## Zea mays ZEAMMB73_Zm00001d029457 (protein-disulfide reductase)

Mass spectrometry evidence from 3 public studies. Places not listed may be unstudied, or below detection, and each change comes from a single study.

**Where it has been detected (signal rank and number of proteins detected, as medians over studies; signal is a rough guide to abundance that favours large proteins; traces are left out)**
* root; rank 320 of 980 (2 studies, 280 to 350)
* leaf; rank 930 of 1500 (1 study)

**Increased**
* drought (10 days) vs well-watered, in inbred B73 — RuBisCO-depleted leaf extracts of maize inbred B73 — 2.1× (n=3)

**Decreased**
* PEG osmotic stress vs control in tolerant line — leaves of popcorn maize seedlings of the osmotic-tolerant inbred line 1824-2 — 2.7× (n=3)
* PEG osmotic stress vs control in sensitive line — leaves of popcorn maize seedlings of the osmotic-sensitive inbred line 1877-3 — 2.5× (n=3)